## Heat shock protein DnaJ domain protein (ZMO1545), Zymomonas mobilis

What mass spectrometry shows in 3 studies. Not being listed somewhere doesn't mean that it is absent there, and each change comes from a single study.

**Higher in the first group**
* aerobic vs anaerobic growth, rich medium, growth phase [Zymomonas mobilis ZM4 cells grown in rich medium with glucose]: 2.1-fold (n=3)
* aerobic vs anaerobic growth, rich medium, stationary phase [Zymomonas mobilis ZM4 cells grown in rich medium with glucose]: 1.9-fold (n=3)
* 15 mM NH4Cl added for 60 min vs N2-fixing control without ammonium [anaerobic minimal-medium cultures of Zymomonas mobilis ZM4 grown on glucose]: 1.9-fold (n=2)
* 100% hydrolysate vs minimal medium [Zymomonas mobilis ZM4 cultures grown anaerobically]: 1.7-fold (n=3)

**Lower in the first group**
* ammonium-limited shift to N2 fixation (1 h) vs ammonium-replete control at 1 h [anaerobic minimal-medium cultures of Zymomonas mobilis ZM4 grown on glucose]: 2.1-fold (n=2)
* ammonium-limited shift to N2 fixation (2 h) vs ammonium-replete control at 2 h [anaerobic minimal-medium cultures of Zymomonas mobilis ZM4 grown on glucose]: 4.1-fold (n=2)
* 6 h vs first sample during ammonium-limited shift to N2 fixation [anaerobic minimal-medium cultures of Zymomonas mobilis ZM4 grown on glucose]: 1.9-fold (n=3)